**Staphylococcus aureus ABC transporter, ATP-binding protein (SAOUHSC_00729)**

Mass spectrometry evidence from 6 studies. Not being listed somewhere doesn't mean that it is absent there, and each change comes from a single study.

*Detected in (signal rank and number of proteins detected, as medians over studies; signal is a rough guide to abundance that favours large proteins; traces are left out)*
• cultured cells — rank 760 of 1500 (5 studies, 560 to 970)

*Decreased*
• Staphylococcus aureus USA300 JE2 strains grown in Mueller-Hinton broth | monensin-resistant mutant 2 vs susceptible parent strain | 1.8× (n=2)
• Staphylococcus aureus USA300 JE2 strains grown in Mueller-Hinton broth | monensin-resistant mutant 4 vs susceptible parent strain | 1.5× (n=2)